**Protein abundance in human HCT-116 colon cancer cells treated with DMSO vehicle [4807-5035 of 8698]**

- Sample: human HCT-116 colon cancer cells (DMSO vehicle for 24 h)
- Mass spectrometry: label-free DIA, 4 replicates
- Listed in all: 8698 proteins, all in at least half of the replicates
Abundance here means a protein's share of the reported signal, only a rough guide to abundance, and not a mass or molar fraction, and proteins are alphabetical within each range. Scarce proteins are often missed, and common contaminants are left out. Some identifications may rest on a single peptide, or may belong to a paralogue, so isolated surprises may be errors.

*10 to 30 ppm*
- ABHD16A
- ABR
- ACTR5
- ADAT2
- AIRIM
- AMBRA1
- AMD1
- ARAP3
- ARHGAP10
- ARHGEF18
- ARID4B
- ARIH2
- ATAT1
- ATP2A3
- ATXN7L3B
- B3GAT3
- BAD
- BLM
- BNIP2
- BORCS5
- BRAP
- C19orf47
- C2orf69
- CACHD1
- CAMSAP1
- CCDC93
- CCNL1
- CDC25C
- CDC45
- CEP95
- CEP97
- CHMP4C
- CLDND1
- CLN5
- CLSPN
- COQ5
- CPNE7
- CRTC2
- CRYL1
- CSTF2T
- DCAKD
- DIAPH3
- DIRAS1
- DMAC2
- DNTTIP1
- DTWD2
- EEF1AKMT4
- EFR3A
- ELP6
- ERC2/ERC1
- EXOC2
- EXOC3
- EXOC6B
- FAIM
- FAM177A1
- FAM83F
- FAM8A1
- FARS2
- FBXL8
- FBXO21
- FBXO38
- FBXW9
- FGF2
- FITM2
- FLYWCH2
- FOXJ3
- FRAS1
- FRMD5
- GFM2
- GMIP
- GOLIM4
- GTF2H5
- HUS1
- IFI35
- ING3
- INO80
- INTS14
- INTS6
- ITGB2
- JADE3
- JPH1
- KATNA1
- KCMF1
- KIAA1191
- KITLG
- KLHL9/KLHL13
- LENG9
- LGALS8
- LPCAT2
- LRSAM1
- LYRM4
- MANBA
- MAP1LC3B2/MAP1LC3B
- MAP3K7
- MAU2
- MELK
- METTL8
- MGAT1
- MID1IP1
- MIER1
- MINK1
- MIS12
- MIS18A
- MMAB
- MRGBP
- MTARC2
- MTFR1L
- NDUFAF8
- NDUFV3
- NMI
- NOMO2
- NSD2
- NSL1
- NSMCE3
- NSUN6
- NUDT8
- NVL
- ORMDL3
- OSGEPL1
- OXNAD1
- P3H4
- PANK2/PANK3
- PCBP4
- PCGF6
- PDK1
- PDLIM2
- PFKFB4
- PHC3
- PHF20L1
- PHF8
- PHLDB1
- PI4KB
- PIAS2
- PISD
- PLEK2
- PLEKHG6
- POLE2
- POLG2
- POLR3E
- PPM1F
- PRKCA
- PSMB9
- PTCD1
- PURA
- Q6ZSR9 (Uncharacterized protein FLJ45252)
- RABEP1
- RABL2B
- RABL3
- RAD1
- RAD51C
- RANBP6
- RBMX2
- RCOR3/RCOR1
- RINT1
- RIOX1
- RNF220
- RRAGA
- RRN3
- RSAD1
- RWDD1
- SAP130
- SCLY
- SELENOF
- SGF29
- SHARPIN
- SIAE
- SIRT1
- SIRT6
- SKIC2
- SLC12A6/SLC12A4
- SLC20A1
- SLC38A10
- SLU7
- SMG7
- SNX18
- SPRY4
- STING1
- STK32C
- STK38
- STMN3
- STX16
- STXBP4
- SUGP2
- SUMF1
- TANC2
- TAOK2
- TARS2
- TASOR2
- TBC1D5
- THAP12
- TIMM21
- TMEM106B
- TNRC6B
- TNRC6C
- TRIO
- TRIP4
- TSEN2
- TSTD1
- TTF2
- TTK
- TUBGCP6
- TUT7
- TXNRD2
- UBASH3B
- UBE2J1
- UBXN6
- USP32
- UTRN
- VPS52
- WAC
- WASH6P
- WDR53
- WDR7
- WDR76
- WIPF3
- WRAP73
- XIAP
- XPO6
- YIPF5
- YPEL5
- ZDHHC13
- ZDHHC17
- ZFYVE16
- ZFYVE21
- ZMYM1
- ZNF280D/ZNF280C
- ZNF579
- ZNFX1
- ZYG11B